Title: Saccharomyces cerevisiae SOM1 Protein SOM1, mitochondrial

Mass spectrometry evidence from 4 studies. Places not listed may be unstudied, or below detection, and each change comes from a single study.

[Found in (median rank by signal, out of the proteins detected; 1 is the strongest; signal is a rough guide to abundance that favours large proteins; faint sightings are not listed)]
• colonies [rank 1300 of 2500 (1 study)]

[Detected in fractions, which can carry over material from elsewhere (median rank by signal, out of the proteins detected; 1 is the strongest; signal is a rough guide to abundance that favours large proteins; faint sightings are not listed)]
• cultured cells, mitochondria [rank 720 of 2800 (1 study)]

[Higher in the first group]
• oleate vs glucose as carbon source, in whole cells of Saccharomyces cerevisiae strain BY4741: quantified only in oleate (n=4)

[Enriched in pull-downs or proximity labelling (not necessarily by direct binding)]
• intermembrane space APEX vs no APEX, wild type, in streptavidin pull-downs of biotinylated proteins from isolated mitochondria of Saccharomyces cerevisiae: quantified only in WT IMS-APEX (n=4)